ODA2 Dynein gamma chain, flagellar outer arm in Chlamydomonas reinhardtii

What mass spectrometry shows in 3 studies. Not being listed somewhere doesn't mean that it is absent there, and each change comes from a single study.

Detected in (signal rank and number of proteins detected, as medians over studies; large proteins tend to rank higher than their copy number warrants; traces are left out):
- cultured cells | #2900 of 7100 (1 study)

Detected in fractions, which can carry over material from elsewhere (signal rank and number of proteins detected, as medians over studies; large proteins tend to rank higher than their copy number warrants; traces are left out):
- cultured cells, cilia | #1 of 820 (1 study)
- flagella, membrane and matrix | #88 of 560 (1 study)